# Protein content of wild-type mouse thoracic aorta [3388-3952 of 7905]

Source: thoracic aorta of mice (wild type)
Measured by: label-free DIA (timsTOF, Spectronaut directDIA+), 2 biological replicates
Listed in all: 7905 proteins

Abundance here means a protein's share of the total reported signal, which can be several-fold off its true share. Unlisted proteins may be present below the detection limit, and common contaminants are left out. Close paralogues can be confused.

| Gene | Abundance (ppm) |
| --- | --- |
| Enpp4 | 17 |
| Sema3f | 17 |
| F5 | 17 |
| Tbcc | 17 |
| Rcn2 | 17 |
| Dhx57 | 17 |
| Slc2a4 | 17 |
| Flad1 | 17 |
| Nemf | 17 |
| Map4k5 | 17 |
| Stk38 | 17 |
| U2surp | 17 |
| Osbpl10 | 17 |
| Ppef1 | 17 |
| Akt1 | 17 |
| Dmxl1 | 17 |
| Pip5k1c | 17 |
| Vipas39 | 17 |
| Tenm3 | 17 |
| Ptpn9 | 17 |
| Camk1 | 17 |
| Mapk14 | 17 |
| Cyb5a | 17 |
| Ighv1-74 | 17 |
| Hmgn3 | 17 |
| Bst1 | 17 |
| Rpl22l1 | 17 |
| Casp3 | 17 |
| Aamdc | 17 |
| Npm3 | 17 |
| Eefsec | 17 |
| Znf512 | 17 |
| Ankle2 | 17 |
| Iqsec2 | 16 |
| Inppl1 | 16 |
| Nhp2 | 16 |
| Nxt1 | 16 |
| Tead1 | 16 |
| Atg4b | 16 |
| Tctn1 | 16 |
| Igkv8-28 | 16 |
| Vps51 | 16 |
| Pitpnm1 | 16 |
| Igf1r | 16 |
| Ergic3 | 16 |
| Sfrp2 | 16 |
| Dnajc25 | 16 |
| Dlgap4 | 16 |
| Cog7 | 16 |
| Fbxl22 | 16 |
| Hrc | 16 |
| Rps6kb2 | 16 |
| Yif1b | 16 |
| Dennd4c | 16 |
| Slc25a51 | 16 |
| Dgat1 | 16 |
| Stk3 | 16 |
| Lss | 16 |
| Tbc1d2b | 16 |
| Fkbp15 | 16 |
| Stard7 | 16 |
| Tm9sf1 | 16 |
| Afm | 16 |
| Sart1 | 16 |
| Edf1 | 16 |
| Msrb2 | 16 |
| Aplp2 | 16 |
| Daglb | 16 |
| Prpf3 | 16 |
| Vps11 | 16 |
| Bak1 | 16 |
| Fam91a1 | 16 |
| Tex264 | 16 |
| Pter | 16 |
| Rimoc1 | 16 |
| Nmt2 | 16 |
| Ttc39b | 16 |
| Dennd10 | 16 |
| Mrpl58 | 16 |
| Yars2 | 16 |
| Wdr6 | 16 |
| Drap1 | 16 |
| Supt6h | 16 |
| Kcmf1 | 16 |
| Ptpn23 | 16 |
| Tbcel | 16 |
| Nt5e | 16 |
| Cpox | 16 |
| Nr3c1 | 16 |
| Rsl1d1 | 16 |
| Man2b1 | 16 |
| Aamp | 16 |
| Ganc | 16 |
| Casp6 | 16 |
| Uqcc2 | 16 |
| Gak | 16 |
| Nub1 | 16 |
| Wdr37 | 16 |
| Gbf1 | 16 |
| Cd302 | 16 |
| Dennd2b | 16 |
| Mrpl2 | 16 |
| Rbm22 | 16 |
| Atp2c1 | 16 |
| Efna5 | 16 |
| Kcnmb1 | 16 |
| Chmp6 | 16 |
| Fmr1 | 16 |
| Epb41l1 | 16 |
| Aida | 16 |
| Pik3ca | 16 |
| Itfg1 | 16 |
| Ppih | 16 |
| Hdac5 | 16 |
| Alox5 | 16 |
| Cenpf | 16 |
| Akt3 | 16 |
| Galnt1 | 16 |
| Pde6d | 16 |
| 2200002D01Rik | 16 |
| Phldb1 | 16 |
| Gphn | 16 |
| Pdgfd | 16 |
| Nudcd3 | 16 |
| Rab11fip5 | 16 |
| Coq5 | 16 |
| Ntrk3 | 16 |
| Aga | 16 |
| Aass | 16 |
| Dnajc7 | 16 |
| Chmp2b | 16 |
| B2m | 16 |
| As3mt | 16 |
| Stub1 | 16 |
| Eef2k | 16 |
| Smug1 | 16 |
| Acox1 | 16 |
| Pml | 16 |
| Agpat5 | 16 |
| Atg16l1 | 16 |
| Mrps34 | 16 |
| Rad50 | 16 |
| Ripor1 | 16 |
| Plbd2 | 16 |
| Rprd1b | 16 |
| Pcmtd1 | 16 |
| Chmp4c | 16 |
| Hykk | 15 |
| H2bc18 | 15 |
| Dis3 | 15 |
| Lgals3bp | 15 |
| Fads1 | 15 |
| H2-Q4 | 15 |
| Nherf1 | 15 |
| Ube2r2 | 15 |
| Nrdc | 15 |
| Cxadr | 15 |
| Smad4 | 15 |
| Kbtbd4 | 15 |
| Creg1 | 15 |
| Emc6 | 15 |
| Ndufc2 | 15 |
| Ahcyl2 | 15 |
| Naa10 | 15 |
| Lemd3 | 15 |
| Pithd1 | 15 |
| Col6a5 | 15 |
| Abcb10 | 15 |
| Golga2 | 15 |
| P3h3 | 15 |
| Irf3 | 15 |
| Hmgb3 | 15 |
| Cpn1 | 15 |
| Pik3r1 | 15 |
| Ddx3y | 15 |
| Tamm41 | 15 |
| Arfgap2 | 15 |
| Cox15 | 15 |
| Mtfp1 | 15 |
| Tcof1 | 15 |
| Pomgnt2 | 15 |
| Sms | 15 |
| Oxsm | 15 |
| Sestd1 | 15 |
| Psme4 | 15 |
| Cdk5rap3 | 15 |
| Arhgef10l | 15 |
| Stx2 | 15 |
| Eva1c | 15 |
| Lamtor4 | 15 |
| Btd | 15 |
| Rmdn1 | 15 |
| Frmd8 | 15 |
| Slc25a46 | 15 |
| Prpf4 | 15 |
| Mtmr2 | 15 |
| Fdps | 15 |
| Khdrbs3 | 15 |
| Dpp9 | 15 |
| Rasa1 | 15 |
| Plekha5 | 15 |
| Cnnm3 | 15 |
| Zc3h7b | 15 |
| Ppp1r21 | 15 |
| Cers5 | 15 |
| Pum1 | 15 |
| Srgap2 | 15 |
| Scara5 | 15 |
| Eps8l2 | 15 |
| Aspscr1 | 15 |
| Rhod | 15 |
| Cnot3 | 15 |
| Abhd10 | 15 |
| Fmnl2 | 15 |
| Sec24a | 15 |
| Trip12 | 15 |
| Uqcrh | 15 |
| Eif2b5 | 15 |
| Osmr | 15 |
| Eif4g3 | 15 |
| Ighv1-77 | 15 |
| Acp2 | 15 |
| Poldip2 | 15 |
| Trappc12 | 15 |
| Ccny | 15 |
| Rfk | 15 |
| Tbxa2r | 15 |
| Nacad | 15 |
| Tbcd | 15 |
| Rwdd1 | 15 |
| Tspan31 | 15 |
| Ric8a | 15 |
| Tecpr1 | 15 |
| G6pc3 | 15 |
| Tm9sf4 | 15 |
| Hbs1l | 15 |
| Rtf1 | 15 |
| Dtymk | 15 |
| Mtx2 | 15 |
| Lmbrd2 | 15 |
| Ano1 | 15 |
| Tgfb2 | 15 |
| Q9D937 | 15 |
| Pid1 | 15 |
| Mob2 | 15 |
| Fam20b | 15 |
| Yipf5 | 15 |
| Sbf1 | 15 |
| Atg3 | 15 |
| Igsf3 | 15 |
| Dpp8 | 15 |
| Tbc1d1 | 15 |
| Htatsf1 | 15 |
| Dmac1 | 15 |
| Pus7 | 15 |
| Asap1 | 15 |
| Surf1 | 15 |
| Serpina6 | 15 |
| Nup153 | 15 |
| Ubr1 | 15 |
| Dhx29 | 15 |
| Arhgef10 | 15 |
| Rasa3 | 15 |
| Rabac1 | 15 |
| Plscr1 | 15 |
| Tbc1d8b | 15 |
| Gstt2 | 15 |
| Tkfc | 15 |
| Tbc1d10a | 14 |
| Vnn1 | 14 |
| Ptges2 | 14 |
| Dnajb2 | 14 |
| Loxl2 | 14 |
| Cdk11b | 14 |
| Lamc3 | 14 |
| Usp10 | 14 |
| Ppfia1 | 14 |
| Dip2b | 14 |
| Mtres1 | 14 |
| Gpld1 | 14 |
| Mmaa | 14 |
| Coq3 | 14 |
| Rap2a | 14 |
| Slc35b2 | 14 |
| Bltp3b | 14 |
| Polr2e | 14 |
| Scn7a | 14 |
| Pbx1 | 14 |
| Heg1 | 14 |
| Mms19 | 14 |
| Ccdc127 | 14 |
| Ogdhl | 14 |
| Spryd4 | 14 |
| Tceal5 | 14 |
| Xrn1 | 14 |
| Krit1 | 14 |
| Igkv8-24 | 14 |
| Nup107 | 14 |
| Arhgef18 | 14 |
| Ppp1r11 | 14 |
| Nat10 | 14 |
| Nemp1 | 14 |
| Sumf1 | 14 |
| Txndc12 | 14 |
| Tbl3 | 14 |
| Dchs1 | 14 |
| Nup133 | 14 |
| Nkiras2 | 14 |
| Dkk3 | 14 |
| Tomm40l | 14 |
| Nup37 | 14 |
| Pi4k2a | 14 |
| Ptprc | 14 |
| Pelp1 | 14 |
| Mmp2 | 14 |
| Hdhd3 | 14 |
| Elmo2 | 14 |
| Ppig | 14 |
| Trappc1 | 14 |
| Anapc1 | 14 |
| Tap2 | 14 |
| Nbas | 14 |
| Aqr | 14 |
| Ythdf2 | 14 |
| Umps | 14 |
| Nrp1 | 14 |
| Eipr1 | 14 |
| Nudt16 | 14 |
| Agpat1 | 14 |
| Ppbp | 14 |
| Fnta | 14 |
| Ankrd13a | 14 |
| Folr2 | 14 |
| Rhot2 | 14 |
| Fas | 14 |
| Gtpbp4 | 14 |
| Psmb9 | 14 |
| Nf1 | 14 |
| Mmrn2 | 14 |
| Atp6v0c | 14 |
| Elovl1 | 14 |
| Casp12 | 14 |
| Slc25a40 | 14 |
| Itsn2 | 14 |
| Tmod2 | 14 |
| Clpx | 14 |
| Itpkb | 14 |
| Emc10 | 14 |
| Sulf2 | 14 |
| Ptn | 14 |
| Thoc2 | 14 |
| Mcur1 | 14 |
| Apom | 14 |
| Vrk1 | 14 |
| Mipep | 14 |
| Chid1 | 14 |
| Elp3 | 14 |
| Fip1l1 | 14 |
| Ggct | 14 |
| Ptprj | 14 |
| Lgals7 | 14 |
| Thnsl1 | 14 |
| Ppp6r1 | 14 |
| 4930523C07Rik | 14 |
| Tmem160 | 14 |
| Ocrl | 14 |
| Fat4 | 14 |
| Fndc3a | 14 |
| Ap1s2 | 14 |
| Nck2 | 14 |
| Znf330 | 14 |
| Shpk | 14 |
| Kyat1 | 14 |
| Poglut2 | 14 |
| Scrn3 | 14 |
| Ube2e1 | 14 |
| Aktip | 14 |
| Ifit3 | 14 |
| Metap1 | 14 |
| Rab31 | 14 |
| Pfdn5 | 14 |
| Pip4k2b | 14 |
| Mmgt1 | 14 |
| Derl2 | 14 |
| Larp1 | 14 |
| Them6 | 14 |
| Arfgef2 | 14 |
| Ecsit | 14 |
| Trappc4 | 14 |
| Kiaa1671 | 14 |
| Exosc10 | 14 |
| Mfn1 | 14 |
| Supv3l1 | 14 |
| Mrto4 | 14 |
| Rft1 | 14 |
| Clic5 | 14 |
| Exosc3 | 14 |
| Fzd1 | 14 |
| Cdv3 | 14 |
| Ndufb5 | 14 |
| Nup214 | 14 |
| Nrap | 14 |
| Mrpl9 | 14 |
| Papss1 | 14 |
| Klc2 | 14 |
| Antxr2 | 14 |
| Ndufaf1 | 14 |
| Map3k6 | 13 |
| Afdn | 13 |
| Dock6 | 13 |
| Mrpl22 | 13 |
| Nup58 | 13 |
| Cryzl2 | 13 |
| Tsc22d4 | 13 |
| Tbce | 13 |
| Gstt3 | 13 |
| Pik3c3 | 13 |
| Srd5a3 | 13 |
| Rbpj | 13 |
| Rnf123 | 13 |
| Marchf5 | 13 |
| Abcg2 | 13 |
| Bpifa2 | 13 |
| Uckl1 | 13 |
| Nudt2 | 13 |
| Hebp1 | 13 |
| Raver1 | 13 |
| Sltm | 13 |
| Becn1 | 13 |
| Synj2 | 13 |
| Scly | 13 |
| Xpnpep3 | 13 |
| Braf | 13 |
| Kank4 | 13 |
| Itga2 | 13 |
| Bin2 | 13 |
| Slc12a7 | 13 |
| Zfpl1 | 13 |
| Ptrh2 | 13 |
| Akap13 | 13 |
| Wdr44 | 13 |
| Erbin | 13 |
| Llgl1 | 13 |
| Dclk1 | 13 |
| Atxn2l | 13 |
| Pcid2 | 13 |
| Aldh1a3 | 13 |
| Cox4i2 | 13 |
| Apobec2 | 13 |
| Scfd2 | 13 |
| Uba7 | 13 |
| Plxna4 | 13 |
| Tgfbr1 | 13 |
| Smad2 | 13 |
| Cdh5 | 13 |
| Tab1 | 13 |
| Atpaf1 | 13 |
| Cops7a | 13 |
| Plcl1 | 13 |
| Gbp6 | 13 |
| Pak1ip1 | 13 |
| Elmo1 | 13 |
| Tars3 | 13 |
| Rbm26 | 13 |
| Ppp6r3 | 13 |
| Efnb2 | 13 |
| Tcap | 13 |
| Phf8 | 13 |
| Lpin1 | 13 |
| Tyw5 | 13 |
| Nrbp1 | 13 |
| Fam98c | 13 |
| Trim25 | 13 |
| Timm21 | 13 |
| Paf1 | 13 |
| Exosc2 | 13 |
| Tnmd | 13 |
| Tppp | 13 |
| Mrpl37 | 13 |
| Alg10b | 13 |
| Gask1b | 13 |
| Vps18 | 13 |
| Smarcb1 | 13 |
| Rab24 | 13 |
| Mios | 13 |
| Rnmt | 13 |
| Reep3 | 13 |
| Tmem201 | 13 |
| Rab9a | 13 |
| Parp12 | 13 |
| Xrcc6 | 13 |
| Snx25 | 13 |
| C6 | 13 |
| Lias | 13 |
| Il6st | 13 |
| Tmod3 | 13 |
| Cd248 | 13 |
| Tomm20 | 13 |
| Ighv3-6 | 13 |
| Gimap4 | 13 |
| Atxn2 | 13 |
| Lrrc8a | 13 |
| Prss23 | 13 |
| Cmtm7 | 13 |
| Taok1 | 13 |
| Pde12 | 13 |
| Snx7 | 13 |
| Rhbdf1 | 13 |
| Yy1 | 13 |
| Kif2a | 13 |
| Prkaa2 | 13 |
| Ctss | 13 |
| Mrpl39 | 13 |
| Crbn | 13 |
| Adh7 | 13 |
| Golph3 | 13 |
| Smc5 | 13 |
| Palm | 13 |
| Mgat1 | 13 |
| Luzp1 | 13 |
| Ufsp2 | 13 |
| Faim | 13 |
| Eif2b1 | 13 |
| Gosr1 | 13 |
| Mad2l1 | 13 |
| Trappc9 | 13 |
| Uba6 | 13 |
| Ighv10-3 | 13 |
| Mia2 | 13 |
| Lmo7 | 13 |
| Plod2 | 13 |
| Cgnl1 | 13 |
| Nedd8 | 13 |
| Phldb2 | 13 |
| Nop2 | 13 |
| Uvrag | 13 |
| Ncbp2 | 13 |
| Pcdhgc3 | 13 |
| Washc1 | 13 |
| H2-Aa | 13 |
| Osgep | 13 |
| Znf326 | 13 |
| Ada | 13 |
| Kif3b | 13 |
| Ampd3 | 13 |
| Golga5 | 13 |
| Samd4a | 13 |
| Cxxc1 | 13 |
| Arl6ip6 | 13 |
| Slc66a3 | 13 |
| Acox3 | 13 |
| Kifbp | 13 |
| Osbpl8 | 12 |
| Accs | 12 |
| Ndufa5 | 12 |
| Rab43 | 12 |
| Txlna | 12 |
| Pla2g15 | 12 |
| Serinc1 | 12 |
| Fitm2 | 12 |
| Lpar1 | 12 |
| Exosc9 | 12 |
| Obsl1 | 12 |
| Ubxn1 | 12 |
| Golga7 | 12 |